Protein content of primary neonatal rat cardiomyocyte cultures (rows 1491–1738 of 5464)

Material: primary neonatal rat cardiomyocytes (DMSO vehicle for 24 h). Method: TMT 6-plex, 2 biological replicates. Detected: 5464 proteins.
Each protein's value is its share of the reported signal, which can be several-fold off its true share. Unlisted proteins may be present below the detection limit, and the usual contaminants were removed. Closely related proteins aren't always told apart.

rank,gene name,protein name,share (%)
1491,Gsk3b,Glycogen synthase kinase-3 beta,0.015
1492,Tpm3,Tropomyosin alpha-3 chain,0.015
1493,Cttnbp2nl,"D4A8X8_RAT CTTNBP2 N-terminal like (Predicted), isoform CRA_a",0.015
1494,Tmx1,Q52KJ9_RAT Protein Tmx1,0.015
1495,Cul2,"D4A0H4_RAT Cullin 2 (Predicted), isoform CRA_a",0.015
1496,Ptcd3,D3ZGM1_RAT Protein Ptcd3,0.015
1497,Akr7a2,Aflatoxin B1 aldehyde reductase member 2,0.015
1498,Cd44,CD44 antigen,0.015
1499,Man2b1,"Q6P762_RAT Mannosidase 2, alpha B1",0.015
1500,Bmp1,"F1M798_RAT Bone morphogenetic protein 1, isoform CRA_b",0.015
1501,Mrpl3,"G3V7P3_RAT 39S ribosomal protein L3, mitochondrial",0.015
1502,Oga,Protein O-GlcNAcase,0.015
1503,Ptpn1,Tyrosine-protein phosphatase non-receptor type 1,0.015
1504,Arhgef2,Rho guanine nucleotide exchange factor 2,0.015
1505,Sf3a3,Q4KLI7_RAT Protein Sf3a3,0.015
1506,Srpr,Q3KRC3_RAT Protein Srpr,0.015
1507,Pycr2,Pyrroline-5-carboxylate reductase 2,0.015
1508,Nemf,D4A512_RAT Protein Nemf,0.015
1509,Ddt,D-dopachrome decarboxylase,0.015
1510,Dbn1,Drebrin,0.015
1511,Cacybp,Calcyclin-binding protein,0.015
1512,Parva,G3V818_RAT Alpha-parvin,0.015
1513,Dlg1,Disks large homolog 1,0.015
1514,Sart1,U4/U6.U5 tri-snRNP-associated protein 1,0.015
1515,Trip12,E3 ubiquitin-protein ligase TRIP12,0.015
1516,Ndufb11,"D4A7L4_RAT NADH dehydrogenase (Ubiquinone) 1 beta subcomplex, 11 (Predicted)",0.015
1517,Pdk1,"[Pyruvate dehydrogenase (acetyl-transferring)] kinase isozyme 1, mitochondrial",0.015
1518,Rpl19,Large ribosomal subunit protein eL19,0.015
1519,Pxn,Paxillin,0.015
1520,Ociad1,OCIA domain-containing protein 1,0.015
1521,Pnn,D3ZAY8_RAT Protein Pnn,0.015
1522,Tnpo1,F1LQP9_RAT Protein Tnpo1,0.015
1523,Arhgdib,Q5M860_RAT Protein Arhgdib,0.015
1524,Mtpn,Myotrophin,0.015
1525,Tst,Thiosulfate sulfurtransferase,0.015
1526,Scfd1,Sec1 family domain-containing protein 1,0.015
1527,Vldlr,Very low-density lipoprotein receptor,0.015
1528,Ttc37,D3ZL50_RAT Protein Ttc37,0.015
1529,Ago2,Protein argonaute-2,0.015
1530,LOC364561,"B0BNL2_RAT Peptidylprolyl cis/trans isomerase, NIMA-interacting 1",0.015
1531,Hint1,Adenosine 5'-monophosphoramidase HINT1,0.015
1532,Dhrs4,Dehydrogenase/reductase SDR family member 4,0.015
1533,Nup210,Nuclear pore membrane glycoprotein 210,0.015
1534,Fmr1,Fragile X messenger ribonucleoprotein 1,0.015
1535,Dap3,F7EZZ0_RAT Disks large-associated protein 3,0.015
1536,Arfgap3,ADP-ribosylation factor GTPase-activating protein 3,0.015
1537,Sync,D3ZM91_RAT Protein Sync,0.015
1538,Pcyt1a,Choline-phosphate cytidylyltransferase A,0.015
1539,Cyb5b,Cytochrome b5 type B,0.015
1540,Plcb4,"1-phosphatidylinositol 4,5-bisphosphate phosphodiesterase beta-4",0.015
1541,Rps17,Small ribosomal subunit protein eS17,0.015
1542,Prkaa2,5'-AMP-activated protein kinase catalytic subunit alpha-2,0.015
1543,Spg20,E9PT90_RAT Protein Spg20,0.015
1544,Gm2a,Q6IN37_RAT GM2 ganglioside activator,0.015
1545,Snap91,Clathrin coat assembly protein AP180,0.015
1546,Mtch1,B0BN30_RAT Mtch1 protein,0.015
1547,Tcea1,Transcription elongation factor A protein 1,0.015
1548,Me2,D3ZJH9_RAT Malic enzyme,0.014
1549,Actl6a,Q4KM87_RAT Actin-like 6A,0.014
1550,Rheb,GTP-binding protein Rheb,0.014
1551,Exoc4,Exocyst complex component 4,0.014
1552,Ythdf3,D3ZIY3_RAT Protein Ythdf3,0.014
1553,Anp32e,Acidic leucine-rich nuclear phosphoprotein 32 family member E,0.014
1554,Rbp1,Retinol-binding protein 1,0.014
1555,Suox,"Sulfite oxidase, mitochondrial",0.014
1556,Plec,F7F744_RAT Plectin,0.014
1557,Myadm,Myeloid-associated differentiation marker,0.014
1558,Ist1,IST1 homolog,0.014
1559,Atl3,F1LR13_RAT Atlastin-3,0.014
1560,Magoh,Protein mago nashi homolog,0.014
1561,Mapre2,Microtubule-associated protein RP/EB family member 2,0.014
1562,Nutf2,Nuclear transport factor 2,0.014
1563,Cope,G3V8Q1_RAT Protein Cope,0.014
1564,Ethe1,B0BNJ4_RAT Ethylmalonic encephalopathy 1,0.014
1565,Gna11,Guanine nucleotide-binding protein subunit alpha-11,0.014
1566,Vasp,F7EWC1_RAT Protein Vasp,0.014
1567,Tmx4,G3V912_RAT Protein Tmx4,0.014
1568,Zfr,Zinc finger RNA-binding protein,0.014
1569,Inf2,Inverted formin-2,0.014
1570,Man2a1,Alpha-mannosidase 2,0.014
1571,Rbpms,F2Z3S5_RAT Protein Rbpms,0.014
1572,Kpna4,Q56R17_RAT Importin subunit alpha,0.014
1573,Mcm7,Q6AYN8_RAT Minichromosome maintenance deficient 7 (S. cerevisiae),0.014
1574,Trnt1,F7EZK1_RAT Protein LOC100911093,0.014
1575,Srsf6,Serine/arginine-rich splicing factor 6,0.014
1576,Ugdh,G3V6C4_RAT UDP-glucose 6-dehydrogenase,0.014
1577,Tbce,Tubulin-specific chaperone E,0.014
1578,Carhsp1,Calcium-regulated heat stable protein 1,0.014
1579,LOC100912008,F1M9B1_RAT Protein LOC100912008,0.014
1580,Art3,Q6AYJ9_RAT ADP-ribosyltransferase 3,0.014
1581,Fam175b,D4A415_RAT Protein Fam175b,0.014
1582,Lclat1,D3ZFF4_RAT Protein Lclat1,0.014
1583,Manf,Mesencephalic astrocyte-derived neurotrophic factor,0.014
1584,Gnas,Guanine nucleotide-binding protein G(s) subunit alpha isoforms XLas,0.014
1585,Agfg1,Arf-GAP domain and FG repeat-containing protein 1,0.014
1586,Luzp1,G3V7L9_RAT Leucine zipper protein 1,0.014
1587,Arhgef1,Rho guanine nucleotide exchange factor 1,0.014
1588,Acot7,Cytosolic acyl coenzyme A thioester hydrolase,0.014
1589,Itpr1,"Inositol 1,4,5-trisphosphate-gated calcium channel ITPR1",0.014
1590,Prkar2b,cAMP-dependent protein kinase type II-beta regulatory subunit,0.014
1591,Tomm34,Mitochondrial import receptor subunit TOM34,0.014
1592,Ankfy1,D4A1J6_RAT Protein Ankfy1,0.014
1593,Ube2o,F1M403_RAT Protein Ube2o,0.014
1594,LOC100912618,D3ZFY8_RAT Protein LOC100912618,0.014
1595,Ctbp2,C-terminal-binding protein 2,0.014
1596,Dhodh,"Dihydroorotate dehydrogenase (quinone), mitochondrial",0.014
1597,Ptk7,D3ZHG3_RAT Protein Ptk7,0.014
1598,Naxe,NAD(P)H-hydrate epimerase,0.014
1599,Mlkl,D3ZKP6_RAT Protein Mlkl,0.014
1600,Myg1,MYG1 exonuclease,0.014
1601,Vps45,Vacuolar protein sorting-associated protein 45,0.014
1602,Rabggta,Geranylgeranyl transferase type-2 subunit alpha,0.014
1603,Dctn4,Dynactin subunit 4,0.014
1604,Dek,Protein DEK,0.014
1605,Rap1gds1,F1M7Y3_RAT Protein Rap1gds1,0.014
1606,Pgrmc2,Membrane-associated progesterone receptor component 2,0.014
1607,Col4a2,F1M6Q3_RAT Protein Col4a2,0.014
1608,Uap1,D3ZF39_RAT Protein Uap1,0.014
1609,Snx27,Sorting nexin-27,0.014
1610,Snw1,D4A8G7_RAT Protein Snw1,0.014
1611,Naa50,D4A5Y6_RAT Mak3 homolog (S. cerevisiae) (Predicted),0.014
1612,Gnpda1,M0RCH5_RAT Protein Gnpda1,0.014
1613,Rabep1,Rab GTPase-binding effector protein 1,0.014
1614,Skp1,S-phase kinase-associated protein 1,0.014
1615,Kpna1,Importin subunit alpha-5,0.014
1616,P16391,"RT1 class I histocompatibility antigen, AA alpha chain",0.014
1617,Cops3,COP9 signalosome complex subunit 3,0.014
1618,Eif2a,D3ZUV3_RAT Eukaryotic translation initiation factor 2 subunit 1,0.014
1619,Farsa,Phenylalanine--tRNA ligase alpha subunit,0.014
1620,Dtx3l,D3Z8X6_RAT Protein Dtx3l,0.014
1621,Lgals3,Galectin-3,0.014
1622,Ppm1b,Protein phosphatase 1B,0.014
1623,Ergic1,F1LU48_RAT Protein Ergic1,0.014
1624,Pea15,Astrocytic phosphoprotein PEA-15,0.014
1625,Ssrp1,FACT complex subunit SSRP1,0.014
1626,Itga3,D3ZCG9_RAT Integrin alpha 3 variant A,0.014
1627,Xpr1,G3V602_RAT Protein Xpr1,0.014
1628,Eef1e1,B2RYN3_RAT Eukaryotic translation elongation factor 1 epsilon 1,0.014
1629,Erc1,ELKS/Rab6-interacting/CAST family member 1,0.014
1630,S100a11,Protein S100-A11,0.014
1631,LOC687295,D3ZJX5_RAT Protein LOC687295,0.013
1632,RGD1306487,F1LP59_RAT Rab3 GTPase-activating protein catalytic subunit,0.013
1633,Tm9sf2,Transmembrane 9 superfamily member 2,0.013
1634,Ppp2r4,B2RYQ2_RAT Protein Ppp2r4,0.013
1635,Shmt1,Q6TXG7_RAT Serine hydroxymethyltransferase,0.013
1636,Kif1b,Kinesin-like protein KIF1B,0.013
1637,Pofut2,"D3ZUN5_RAT Protein O-fucosyltransferase 2 (Predicted), isoform CRA_a",0.013
1638,Recql,ATP-dependent DNA helicase Q1,0.013
1639,Smc2,D4A5Q2_RAT Structural maintenance of chromosomes protein,0.013
1640,Twf2,B0BMY7_RAT Protein Twf2,0.013
1641,Mbnl2,Muscleblind-like protein 2,0.013
1642,Sh3glb1,Endophilin-B1,0.013
1643,Mogs,Mannosyl-oligosaccharide glucosidase,0.013
1644,Dhx29,D3ZHW0_RAT Protein Dhx29,0.013
1645,Psmd7,"D4AEH3_RAT Proteasome (Prosome, macropain) 26S subunit, non-ATPase, 7 (Predicted)",0.013
1646,Ttc1,Q66H09_RAT Protein Ttc1,0.013
1647,Ptbp1,"D3ZB30_RAT Polypyrimidine tract binding protein 1, isoform CRA_c",0.013
1648,Rpl37,Large ribosomal subunit protein eL37,0.013
1649,Cotl1,Coactosin-like protein,0.013
1650,Tomm40,G3V8F5_RAT Mitochondrial import receptor subunit TOM40 homolog,0.013
1651,Prpf6,Pre-mRNA-processing factor 6,0.013
1652,Fam98a,Protein FAM98A,0.013
1653,Mark2,Serine/threonine-protein kinase MARK2,0.013
1654,Atxn10,Ataxin-10,0.013
1655,Arpc1a,Actin-related protein 2/3 complex subunit 1A,0.013
1656,LOC683897,Q3B8P7_RAT Protein LOC683897,0.013
1657,Prpf31,D3ZI68_RAT PRP31 pre-mRNA processing factor 31 homolog (Yeast) (Predicted),0.013
1658,Dusp3,G3V9L3_RAT MAGUK p55 subfamily member 3,0.013
1659,Guk1,"E9PTV0_RAT Guanylate kinase 1, isoform CRA_a",0.013
1660,LOC684828,M0R7B4_RAT Protein LOC684828,0.013
1661,Eif6,Eukaryotic translation initiation factor 6,0.013
1662,Sgca,D3ZDQ9_RAT Protein Sgca,0.013
1663,Itga9,D3ZN51_RAT Protein Itga9,0.013
1664,Ybx1,Y-box-binding protein 1,0.013
1665,Nqo1,NAD(P)H dehydrogenase [quinone] 1,0.013
1666,Arhgap17,Rho GTPase-activating protein 17,0.013
1667,Ubtf,Nucleolar transcription factor 1,0.013
1668,Pdlim4,M0R4H5_RAT PDZ and LIM domain protein 4,0.013
1669,Septin8,Septin-8,0.013
1670,Gsdmd,"D3ZK05_RAT Gasdermin domain containing 1 (Predicted), isoform CRA_b",0.013
1671,Asrgl1,Isoaspartyl peptidase/L-asparaginase,0.013
1672,Itpa,Inosine triphosphate pyrophosphatase,0.013
1673,Bicd2,F7FC29_RAT Protein Bicd2,0.013
1674,Rpl22,F7FLF2_RAT Protein LOC100360057,0.013
1675,Sec62,Translocation protein SEC62,0.013
1676,Vps26b,B1WBS4_RAT Protein Vps26b,0.013
1677,Serpine1,Plasminogen activator inhibitor 1,0.013
1678,Pgam2,Phosphoglycerate mutase 2,0.013
1679,Afg3l1,D3ZZ20_RAT Protein Afg3l1,0.013
1680,Nae1,NEDD8-activating enzyme E1 regulatory subunit,0.013
1681,Golga5,"G3V6Z7_RAT Golgi autoantigen, golgin subfamily a, 5, isoform CRA_a",0.013
1682,Prune1,Exopolyphosphatase PRUNE1,0.013
1683,Atp2b4,Plasma membrane calcium-transporting ATPase 4,0.013
1684,Gstm1,Glutathione S-transferase Mu 1,0.013
1685,LOC501282,M0R3V4_RAT Protein LOC501282,0.013
1686,Capg,Macrophage-capping protein,0.013
1687,Adprhl1,Inactive ADP-ribosyltransferase ARH2,0.013
1688,Abcb8,Mitochondrial potassium channel ATP-binding subunit,0.013
1689,Myo1d,Unconventional myosin-Id,0.013
1690,Bcs1l,Q5XIM0_RAT BCS1-like (Yeast),0.013
1691,Stat5b,Signal transducer and activator of transcription 5B,0.013
1692,Rps28,Small ribosomal subunit protein eS28,0.013
1693,Vapb,Vesicle-associated membrane protein-associated protein B,0.013
1694,Pde12,"2',5'-phosphodiesterase 12",0.013
1695,Zmpste24,D4A5K6_RAT Protein Zmpste24,0.013
1696,Spryd4,SPRY domain-containing protein 4,0.013
1697,Rpl22l1,B2RZD5_RAT Protein LOC688712,0.013
1698,Supt5h,E9PTB2_RAT Transcription elongation factor SPT5,0.013
1699,Fen1,Flap endonuclease 1,0.013
1700,Mrpl9,Large ribosomal subunit protein bL9m,0.013
1701,Rab3gap2,Rab3 GTPase-activating protein non-catalytic subunit,0.013
1702,Srsf2,Serine/arginine-rich splicing factor 2,0.013
1703,Tmlhe,"Trimethyllysine dioxygenase, mitochondrial",0.013
1704,Pepd,Xaa-Pro dipeptidase,0.013
1705,Eif2b4,Translation initiation factor eIF2B subunit delta,0.013
1706,Nudt5,ADP-sugar pyrophosphatase,0.013
1707,Akr1b10,"Q6AY99_RAT Aldo-keto reductase family 1, member B10 (Aldose reductase)",0.013
1708,Cpe,Carboxypeptidase E,0.013
1709,Snx18,D3ZZ38_RAT Sorting nexin,0.013
1710,Ddx42,D4A031_RAT DEAD (Asp-Glu-Ala-Asp) box polypeptide 42 (Predicted),0.013
1711,Iars2,D4A8P9_RAT Protein Iars2,0.013
1712,Cops7a,"G3V8Z9_RAT COP9 (Constitutive photomorphogenic) homolog, subunit 7a (Arabidopsis thaliana) (Predicted)",0.013
1713,Stmn1,Stathmin,0.013
1714,Nlrx1,NLR family member X1,0.013
1715,Epb41l1,Band 4.1-like protein 1,0.013
1716,Alad,Delta-aminolevulinic acid dehydratase,0.013
1717,Glb1,D3ZUM4_RAT Beta-galactosidase,0.013
1718,Tarsl2,Q5XI17_RAT Protein Tarsl2,0.013
1719,Mrpl1,F1M9A4_RAT Uncharacterized protein,0.012
1720,Oplah,5-oxoprolinase,0.012
1721,Parp12,"D4A3V3_RAT Poly (ADP-ribose) polymerase family, member 12 (Predicted), isoform CRA_b",0.012
1722,Mrpl24,Large ribosomal subunit protein uL24m,0.012
1723,Pbdc1,G3V6C3_RAT Protein RGD1562502,0.012
1724,Pdk2,"[Pyruvate dehydrogenase (acetyl-transferring)] kinase isozyme 2, mitochondrial",0.012
1725,Dazap1,Q4KLZ3_RAT DAZ associated protein 1,0.012
1726,Rpl35,Large ribosomal subunit protein uL29,0.012
1727,Pkn1,Serine/threonine-protein kinase N1,0.012
1728,Fam49b,B2GUZ9_RAT Fam49b protein,0.012
1729,Aldoc,Fructose-bisphosphate aldolase C,0.012
1730,Lgals3bp,Galectin-3-binding protein,0.012
1731,Drg1,F7ELI0_RAT Protein Drg1,0.012
1732,Me3,F1M5N4_RAT Malic enzyme,0.012
1733,Septin10,Septin-10,0.012
1734,Kyat3,Kynurenine--oxoglutarate transaminase 3,0.012
1735,Fndc3b,D4A0W7_RAT Protein Fndc3b,0.012
1736,Smarcc1,D3ZJU5_RAT Protein Smarcc1,0.012
1737,Slain2,G3V6A2_RAT Protein Slain2,0.012
1738,Tmsb4x,Thymosin beta-4,0.012